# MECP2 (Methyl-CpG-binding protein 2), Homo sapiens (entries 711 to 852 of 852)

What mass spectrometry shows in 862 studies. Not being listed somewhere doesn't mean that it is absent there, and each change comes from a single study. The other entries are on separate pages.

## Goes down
  human 22Rv1 prostate cancer cells vs human RWPE-1 benign prostate epithelial cells | 22Rv1 prostate cancer cells vs benign RWPE-1 cells, both in MEM | 4.6-fold (n=3)
  adrenal gland tissue from children | adrenocortical tumour vs normal adrenal tissue | 2.5-fold (n=32)
  primary B cells isolated from human peripheral blood and cultured | EBV infection (2 days) vs uninfected | 2-fold (n=3)
  primary B cells isolated from human peripheral blood and cultured | EBV infection (4 days) vs uninfected | 9.1-fold (n=3)
  primary B cells isolated from human peripheral blood and cultured | EBV infection (7 days) vs uninfected | 19-fold (n=3)
  primary B cells isolated from human peripheral blood and cultured | EBV infection (14 days) vs uninfected | 26-fold (n=3)
  primary B cells isolated from human peripheral blood and cultured | EBV infection (28 days) vs uninfected | 25-fold (n=3)
  surgically resected breast tissue from patients with triple-negative breast cancer | triple-negative breast tumor vs matched adjacent non-tumor tissue | 1.7-fold (n=9)
  brain microvessels isolated from post-mortem human cortex | development group (neonates and infants) vs children and adults | 1.8-fold (n=10)
  formalin-fixed paraffin-embedded tissue from colorectal cancer patients | primary colorectal cancer tumour vs normal colon tissue | 1.7-fold (n=16)
  extracellular matrix purified from cultured human dermal fibroblasts with inducible shRNA, treated with sorbitol | doxycycline-induced anti-PRSS35 shRNA vs anti-PRSS35 shRNA without doxycycline (DMSO) | 2.3-fold (n=3)
  human DU145 prostate cancer cells | menadione vs untreated | 1.6-fold (n=4)
  microdissected parenchymal regions of pancreas from pancreatic ductal adenocarcinoma patients | neoplastic parenchyma vs histologically healthy acinar parenchyma | 1.6-fold (n=9)
  laser-microdissected epithelial cells from human fallopian tube lesions and high-grade serous carcinoma | invasive carcinoma vs FOXJ1-negative epithelium | 1.9-fold (n=6)
  human HCT116 colorectal cancer cells | BRG1 knockout after 8 months vs early time point | 1.4-fold (n=2)
  human HEK293T cells | MG132 vs DMSO in cysteine-free medium | 1.8-fold (n=4)
  CD34-positive hematopoietic stem cells from mobilized peripheral blood of healthy donors, expanded in vitro | 14 days on 3D PDMS scaffolds vs day 0 | 2.2-fold (n=4)
  laser-microdissected inner epidermis (excluding stratum corneum) of human skin biopsies | lesional vs non-lesional skin of psoriasis patients | 1.9-fold (n=8)
  laser-microdissected inner epidermis (excluding stratum corneum) of human skin biopsies | lesional psoriasis skin vs healthy control skin | 1.9-fold (n=8)
  human K562 chronic myeloid leukemia cells and their imatinib-resistant derivative ImR | imatinib-resistant ImR vs parental K562, both drug-free | 1.7-fold (n=4)
  kidney organoids differentiated from human induced pluripotent stem cells | day 34 vs day 22 of differentiation | 1.6-fold (n=3)
  fresh-frozen tumour tissue from patients with liver or bile duct cancers | hepatocellular carcinoma vs intrahepatic cholangiocarcinoma on normal liver | 2.6-fold (n=6)
  human LNCaP prostate cancer cells vs human RWPE-1 benign prostate epithelial cells | LNCaP prostate cancer cells vs benign RWPE-1 cells, both in MEM | 2.8-fold (n=3)
  surgically resected lung tissue from lung adenocarcinoma patients | lung adenocarcinoma vs matched adjacent normal lung | 1.6-fold (n=22)
  lung tissue of non-small cell lung cancer patients | lung tumor vs normal tumor-adjacent tissue | 1.6-fold (n=25)
  laser-microdissected cells from FFPE lymph node tissue of a patient with composite lymphoma | classical Hodgkin lymphoma cells vs small lymphocytic lymphoma cells | 2.2-fold (n=4, technical repeats)
  WHO grade I meningioma tumour tissue from patients | formalin-fixed paraffin-embedded vs fresh frozen preservation | 3.3-fold (n=8)
  primary human myotubes differentiated in culture from skeletal muscle myoblasts in serum-free medium | IGF1 supplementation vs none, day 3 of differentiation | 1.6-fold (n=4)
  primary human myotubes differentiated in culture from skeletal muscle myoblasts in serum-free medium | IGF1 supplementation vs none, day 5 of differentiation | 1.6-fold (n=4)
  primary human myotubes differentiated in culture from skeletal muscle myoblasts in serum-free medium | IGF1 supplementation vs none, day 7 of differentiation | 1.6-fold (n=4)
  primary human myotubes differentiated in culture from skeletal muscle myoblasts in serum-free medium | IGF1 supplementation vs none, day 8 of differentiation | 1.8-fold (n=4); this study has 2 more such comparisons
  formalin-fixed paraffin-embedded pancreas tissue from people | pancreatic ductal adenocarcinoma vs normal | 1.5-fold (n=9)
  pancreatic cells differentiated in vitro from human embryonic stem cell line HUES8 | day 59 duct-like organoids vs day 13 pancreatic progenitors | 1.7-fold (n=3)
  laser-microdissected cells from formalin-fixed prostate tissue of a patient with signet ring cell carcinoma | signet ring carcinoma cells vs non-cancerous epithelial cells | 2.9-fold (n=3)
  human induced pluripotent stem cell-derived retinal pigment epithelium monolayers | 48 h after enzymatic dissociation vs undissociated monolayer | 1.5-fold (n=3)
  human RPE1 cells arrested in G1 with palbociclib | enlarged cells vs contact-inhibited cells, both in palbociclib for 6 days | 1.5-fold (n=3)
  full-thickness skin biopsies from leg wounds of healthy older adults | 2 days after wounding vs 1 day after wounding | 1.6-fold (n=14)
  full-thickness skin biopsies from leg wounds of healthy older adults | 7 days after wounding vs 1 day after wounding | 2.3-fold (n=14)
  sonicate fluid from arthroplasty components removed at revision surgery from people | periprosthetic joint infection vs non-infectious arthroplasty failure | 1.7-fold (n=24)
  tissue-engineered human veins | reconditioning with whole blood vs decellularized | 1.6-fold (n=15)
  human WERI-RB1 retinoblastoma cells | etoposide-resistant WERI-ETOR vs parental WERI-RB1 | 1.7-fold (n=5)

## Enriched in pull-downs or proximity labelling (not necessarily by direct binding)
  anti-His pull-downs from human A549 lung carcinoma cells transfected with GFP-His-tagged constructs | NCAP-GFP-His pull-down vs GFP-His alone, both after 100 µM arsenite for 1 h | quantified only in NCAP, arsenite (n=3)
  co-immunoprecipitations from human A549-ACE2 cells | anti-SND1 pull-down vs IgG, uninfected cells | 3-fold (n=2)
  co-immunoprecipitations from human A549-ACE2 cells | anti-SND1 pull-down vs IgG, SARS-CoV-2 infected cells | 3.5-fold (n=2)
  immunoprecipitates from human chronic lymphocytic leukemia cells vs immunoprecipitates from human B-cell lysates | TCL1A antibody pull-down vs IgG isotype control | 3-fold (n=3)
  anti-RING1B pull-downs from human fibroblasts vs anti-IgG pull-downs from human fibroblasts | RING1B pull-down vs IgG control, cycling cells | quantified only in Cycling RING1B (n=3)
  streptavidin pull-downs of biotinylated proteins from human HEK293T cells | N-terminal BirA-PAX3-FOXO1 proximity labelling vs BirA alone | 4.6-fold (n=4)
  streptavidin pull-downs of biotinylated proteins from human HEK293T cells | C-terminal BirA-PAX3-FOXO1 proximity labelling vs BirA alone | 4.9-fold (n=4)
  anti-FLAG pull-downs from human HEK293T cells transiently transfected with 3xFLAG constructs | 3xFLAG-DIDO1 pull-down vs empty vector | 2.2-fold (n=3)
  anti-FLAG pull-downs from human HEK293T cells transiently transfected with 3xFLAG constructs | 3xFLAG-DIDO2 pull-down vs empty vector | 2.3-fold (n=3)
  anti-FLAG pull-downs from human HEK293T cells transiently transfected with 3xFLAG constructs | 3xFLAG-DIDO3 pull-down vs empty vector | 2.3-fold (n=3)
  streptavidin pull-downs of biotinylated proteins from human HEK293T cells expressing miniTurbo fusions | MAFG miniTurbo pull-down (DMSO) vs NLS-miniTurbo control | quantified only in MAFG DMSO (n=2)
  His6-tagged bait pull-downs on m-IMAC columns from human MCF-7 cell lysate | His6-Max pull-down vs His6-GFP control pull-down | 3.8-fold (n=3, technical repeats)
  streptavidin pull-downs of biotinylated proteins from human MRC-5/hTERT lung fibroblasts expressing TurboID fusions | IRF9-TurboID vs TurboID-GFP, both with IFN-α2 for 120 min | quantified only in IRF9 120 min (n=3)
  primary high-grade serous ovarian cancer cells derived from patient ascites and cultured ex vivo | 3D spheres enriched for cancer stem cells vs adherent 2D culture | 1.8-fold (n=10)
  anti-EdU/streptavidin pull-downs of repaired chromatin from hTert-immortalised human skin fibroblasts | UVC-irradiated EdU-labelled vs non-irradiated EdU-labelled | 5.3-fold (n=3)
  anti-EdU/streptavidin pull-downs of repaired chromatin from hTert-immortalised human skin fibroblasts | UVC-irradiated EdU-labelled vs UVC-irradiated unlabelled | 5.6-fold (n=3)
  streptavidin pull-downs from human U2OS Flp-In T-REx cells expressing TurboID fusions, induced with tetracycline for 24 h | TurboID-TAp53β pull-down vs TurboID alone | quantified only in TAp53β (n=3)
  streptavidin pull-downs from human U2OS Flp-In T-REx cells expressing TurboID fusions, induced with tetracycline for 24 h | TurboID-Δ40p53α pull-down vs TurboID alone | quantified only in Δ40p53α (n=3)

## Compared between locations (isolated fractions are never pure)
  Homo sapiens | primary adipocytes vs stromal vascular fraction | 6.1-fold lower (n=7)
  Homo sapiens CD4+ T cells | nucleus vs cytosol, resting cells | 16-fold higher (n=3)
  cortical brain tissue of healthy adult humans | isolated cerebral vessels vs bulk cortical tissue | 3.6-fold higher (n=4)
  microdissected layers of human developing neocortex | cortical plate vs ventricular zone | 2.3-fold higher (n=4, technical repeats)
  Homo sapiens cultured cells | nucleus vs cytoplasm in mock-infected cells | quantified only in mock nucleus (n=4)
  laser-capture microdissected formalin-fixed lung tissue from humans | fibroblastic foci vs IPF alveoli | 8.2-fold higher (n=12)
  Homo sapiens | fibroblasts vs iPSCs | 1.4-fold higher (n=3)
  Homo sapiens foreskin fibroblasts | nuclear vs cytoplasmic fraction, mock-infected | 3-fold higher (n=3)
  Homo sapiens HEK293F cells | nuclear fraction vs cytoplasmic fraction | quantified only in nucleus input (n=4)
  human HEK293T cells expressing cleavable epitope-tagged REEP5 | microsomes vs cell lysate | 2.1-fold higher (n=3)
  Homo sapiens | HepG2 cells vs PH5CH hepatocytes | 1.5-fold lower (n=3)
  Homo sapiens | HLE cells vs PH5CH hepatocytes | 1.5-fold lower (n=3)
  Homo sapiens | HT-29 cells vs iPSCs | 1.5-fold higher (n=3)
  laser-microdissected formalin-fixed paraffin-embedded lung sections from people with idiopathic pulmonary fibrosis | blood vessels vs alveoli | 5.3-fold higher (n=3)
  extracellular vesicles from human MDA-MB-231 breast cancer cells | MoVes vs small EVs | 3.7-fold lower (n=3)
  Homo sapiens | monocytes vs CD8+ T cells | 54-fold lower (n=4)
  human neural stem cells | nucleus vs whole cell input | 17-fold higher (n=4)
  human neural stem cells | nucleus vs cytosol | 18-fold higher (n=4)
  Homo sapiens | hSYN1::dTomato+ neurons vs SOX2::EGFP+ progenitors at day 40 | 1.7-fold higher (n=3)
  Homo sapiens | hSYN1::dTomato+ neurons vs SOX2::EGFP+ progenitors at day 60 | 1.6-fold higher (n=3)
  Homo sapiens | hSYN1::dTomato+ neurons vs SOX2::EGFP+ progenitors at day 90 | 1.5-fold higher (n=3)
  Homo sapiens | hSYN1::dTomato+ neurons vs SOX2::EGFP+ progenitors at day 120 | 2.2-fold higher (n=3)
  Homo sapiens | ductal organoids vs exocrine tissue | 8.6-fold lower (n=2)
  Homo sapiens | islets vs exocrine tissue, non-pregnant | 1.8-fold higher (n=6)
  Homo sapiens | PC3 vs 22RV1 cells, both vehicle controls in full medium | 3-fold higher (n=2)
  Homo sapiens | RKO cells vs iPSCs | 1.6-fold higher (n=3)
  Homo sapiens | tumor cell compartment vs stroma compartment, primary tumor | 3.7-fold higher (n=12)
  Homo sapiens | fibroblast-like synoviocytes vs mesenchymal stromal cells | 1.6-fold higher (n=5)
  Homo sapiens | visceral vs subcutaneous adipose tissue | 1.9-fold higher (n=32)
  Homo sapiens | whole adipose tissue vs stromal vascular fraction | 1.6-fold lower (n=7)
  laser-microdissected formalin-fixed post-mortem human brain tissue | white matter vs cortex in control brain | 2.3-fold higher (n=3)

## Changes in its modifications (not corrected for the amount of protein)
  K219 acetylation (P51608): human JJN3 multiple myeloma cells | KANSL2 knockout vs wild type | 1.4-fold lower (n=4)
  K435 acetylation (P51608): human HAP1 cells | HDAC3 knockout with catalytically inactive HDAC3 vs wild type | 1.9-fold higher (n=3)
  K449 acetylation (P51608): human HAP1 cells | MS-275 (3 µM, 24 h) vs untreated | 2.1-fold higher (n=3)
  K449 acetylation (P51608): human HAP1 cells | HDAC3 knockout with catalytically inactive HDAC3 vs wild type | 1.6-fold higher (n=3)
  S13 phosphorylation (P51608): human PANC-1 pancreatic carcinoma cells | vvDD-IL2 vaccinia virus infection vs mock | 1.4-fold higher (n=4)
  S149 phosphorylation (P51608): human U937 cells (control clones) | TNF (3 h) vs DMSO vehicle | 2.8-fold higher (n=7)
  S149 phosphorylation (P51608): human U937 cells (control clones) | TNF plus Smac mimetic plus IDN-6556 vs TNF plus Smac mimetic (3 h) | 3.2-fold lower (n=7)
  S216 phosphorylation (P51608): human Jurkat T cells | activation for 6 h vs unstimulated | 3.5-fold higher (n=3)
  S216 phosphorylation (P51608): human MDA-MB-231 breast cancer cells | 500 nM HSND80 (24 h) vs DMSO | 2.7-fold lower (n=4)
  S216 phosphorylation (P51608): human retinal pigment epithelial cells | USP7 inhibitor (2 h) vs untreated | 2.2-fold lower (n=3)
  S216 phosphorylation (P51608): human retinal pigment epithelial cells | USP7 inhibitor (4 h) vs untreated | 3.2-fold lower (n=2)
  S216 phosphorylation (P51608): human retinal pigment epithelial cells | okadaic acid vs untreated | 2.5-fold lower (n=3)
  S216 phosphorylation (P51608): human U2OS osteosarcoma cells | ionizing irradiation vs untreated, RNA-Bee lysis | 2.3-fold lower (n=3)
  S229 phosphorylation (P51608): human MIA PaCa-2 pancreatic cancer cells | MRTX1257 (24 h) vs DMSO | 1.4-fold lower (n=4)
  S229 phosphorylation (P51608): human OVCAR5 ovarian cancer cells | cisplatin for 24 h vs untreated, V5-CT45 cells | 2.5-fold lower (n=4)
  S229 phosphorylation (P51608): human PC3 prostate cancer cells | 10 µM KBU2046 (4 h) vs vehicle | 1.7-fold lower (n=3)
  S229 phosphorylation (P51608): human retinal pigment epithelial cells | USP7 inhibitor (2 h) vs untreated | 1.4-fold lower (n=3)
  S229 phosphorylation (P51608): human retinal pigment epithelial cells | USP7 inhibitor (4 h) vs untreated | 1.6-fold lower (n=2)
  S229 phosphorylation (P51608): human RPE-1 retinal pigment epithelial cells | DYRK1A(WT)-SFB overexpression vs parental | 2-fold lower (n=4)
  S229 phosphorylation (P51608): human RPE-1 retinal pigment epithelial cells | kinase-dead DYRK1A(K188R)-SFB vs wild-type DYRK1A-SFB overexpression | 2.2-fold higher (n=4)
  S229 phosphorylation (P51608): human SW-480 colorectal adenocarcinoma cells | LB-100 (4 µM, 12 h) vs untreated | 1.8-fold lower (n=4)
  S313 phosphorylation (P51608): human skin-derived mast cells cultured from skin | SCF (8 min) vs untreated | quantified only in SCF 8 min (n=3)
  S313 phosphorylation (P51608): human skin-derived mast cells cultured from skin | SCF (30 min) vs untreated | quantified only in SCF 30 min (n=3)
  S313 phosphorylation (P51608): human skin-derived mast cells cultured from foreskin tissue | SCF (8 min) vs untreated | quantified only in SCF 8 min (n=3)
  S313 phosphorylation (P51608): human skin-derived mast cells cultured from foreskin tissue | SCF (30 min) vs untreated | quantified only in SCF 30 min (n=3)
  S360 phosphorylation (P51608): human 59M ovarian cancer cells | carboplatin vs untreated, control siRNA | 15-fold lower (n=4)
  S360 phosphorylation (P51608): human 59M ovarian cancer cells | CT45 siRNA vs control siRNA, untreated | 5.6-fold lower (n=4)
  S360 phosphorylation (P51608): human 59M ovarian cancer cells | CT45 siRNA vs control siRNA, carboplatin | 4.9-fold lower (n=4)
  S360 phosphorylation (P51608): human pluripotent stem cells differentiating into cerebral organoids | 4 days vs 0 min of differentiation | 1.4-fold higher (n=4)
  S401 phosphorylation (P51608): human cardiac myocytes (HCM) in culture | 10% serum (10 min) vs untreated | 1.8-fold lower (n=4)
  S423 phosphorylation (P51608): mononuclear cells from acute myeloid leukemia patient blood, snap-frozen | overnight delay vs direct processing, both snap-frozen | quantified only in overnight, snap-frozen (n=2)
  S423 phosphorylation (P51608): human OVCAR5 ovarian cancer cells | cisplatin for 24 h vs untreated, V5-CT45 cells | 2.1-fold lower (n=4)
  S423 phosphorylation (P51608): human skin-derived mast cells cultured from skin | SCF (30 min) vs untreated | 1.9-fold higher (n=3)
  S423 phosphorylation (P51608): human skin-derived mast cells cultured from foreskin tissue | SCF (30 min) vs untreated | 1.9-fold higher (n=3)
  S78 phosphorylation (P51608): human BL-2 Burkitt lymphoma cells | 30 min anti-IgM stimulation vs unstimulated, both with DMSO solvent | 1.3-fold lower (n=2)
  S78 phosphorylation (P51608): differentiated human SGBS adipocytes at day 12 | 2 µM rosiglitazone vs solvent control | 2.4-fold lower (n=4)
  S78 phosphorylation (P51608): differentiated human SGBS adipocytes at day 12 vs human SGBS preadipocytes | differentiated adipocytes (solvent) vs preadipocytes | 6-fold higher (n=4)
  S78 phosphorylation (P51608): human pluripotent stem cells differentiating into cerebral organoids | 4 days vs 0 min of differentiation | 1.4-fold higher (n=4)
  S78 phosphorylation (P51608): human pluripotent stem cells differentiating into cerebral organoids | 8 days vs 0 min of differentiation | 1.5-fold higher (n=4)
  S78 phosphorylation (P51608): human SW-480 colorectal adenocarcinoma cells | LB-100 (4 µM, 12 h) vs untreated | quantified only in LB-100 (n=4)
  S80 phosphorylation (P51608): human 59M ovarian cancer cells | CT45 siRNA vs control siRNA, untreated | 1.8-fold lower (n=4)
  S80 phosphorylation (P51608): human 59M ovarian cancer cells | CT45 siRNA vs control siRNA, carboplatin | 1.6-fold lower (n=4)
  S80 phosphorylation (P51608): human OVCAR5 ovarian cancer cells | cisplatin for 24 h vs untreated, V5-CT45 cells | 1.7-fold lower (n=4)
  S80 phosphorylation (P51608): human RPE1 epithelial cells | DYRK1B-SFB overexpression (doxycycline, 36 h) vs DYRK1B control line | 1.3-fold lower (n=2)
  S80 phosphorylation (P51608): differentiated human SGBS adipocytes at day 12 | 2 µM rosiglitazone vs solvent control | 5.6-fold lower (n=4)
  S80 phosphorylation (P51608): differentiated human SGBS adipocytes at day 12 vs human SGBS preadipocytes | differentiated adipocytes (solvent) vs preadipocytes | 14-fold higher (n=4)
  S80 phosphorylation (P51608): human pluripotent stem cells differentiating into cerebral organoids | 4 days vs 0 min of differentiation | 1.4-fold higher (n=4)
  S80 phosphorylation (P51608): human pluripotent stem cells differentiating into cerebral organoids | 8 days vs 0 min of differentiation | 1.5-fold higher (n=4)
  S80 phosphorylation (P51608): human SW-480 colorectal adenocarcinoma cells | LB-100 (4 µM, 12 h) vs untreated | 1.7-fold lower (n=4)
  T228 phosphorylation (P51608): human retinal pigment epithelial cells | USP7 inhibitor (2 h) vs untreated | 1.4-fold lower (n=3)
  T228 phosphorylation (P51608): human retinal pigment epithelial cells | USP7 inhibitor (4 h) vs untreated | 1.3-fold lower (n=2)
  T228 phosphorylation (P51608): human retinal pigment epithelial cells | okadaic acid vs untreated | 1.6-fold lower (n=3)